**Cleavage stimulation factor 50 kDa subunit (cpf-1) in Caenorhabditis elegans**

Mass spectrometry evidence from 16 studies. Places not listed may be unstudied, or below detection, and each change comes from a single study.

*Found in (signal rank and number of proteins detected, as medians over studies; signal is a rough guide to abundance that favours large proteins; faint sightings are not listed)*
• embryo [#870 of 1900 (1 study)]
• gonad [#1600 of 2500 (1 study)]
• whole organism [#2200 of 4500 (5 studies, 1600 to 2500)]
• whole animal [#2500 of 5000 (3 studies, 2100 to 2700)]
• young adult [#2600 of 5200 (2 studies, 1900 to 3300)]
• whole body [#2800 of 5100 (2 studies, 2200 to 3500)]

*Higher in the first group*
• day 6 vs day 0, wild type — insoluble protein aggregates from Caenorhabditis elegans — 1.6x (n=3)
• added Sip1 vs no added chaperone — insoluble fraction of lysate from non-synchronized hsp-17 deletion Caenorhabditis elegans heated at 37 °C — 2.6x (n=4)
• 200 µg/mL silica nanoparticles vs water mock control — whole 4-day-old adult Caenorhabditis elegans EG1285 unc-47p::GFP GABAergic reporter worms — 1.5x (n=6)

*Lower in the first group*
• added Sip1 vs no added chaperone — soluble fraction of lysate from non-synchronized hsp-17 deletion Caenorhabditis elegans heated at 37 °C — 2.5x (n=4)

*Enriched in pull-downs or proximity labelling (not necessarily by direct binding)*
• Sip1 pull-down vs pre-immune serum control, at 37 °C — antiserum co-immunoprecipitations from lysate of mixed-stage Caenorhabditis elegans worms — 3.9x (n=3)
• Hsp16.2 pull-down vs pre-immune serum control, at 37 °C — antiserum co-immunoprecipitations from lysate of mixed-stage Caenorhabditis elegans worms — 4.9x (n=3)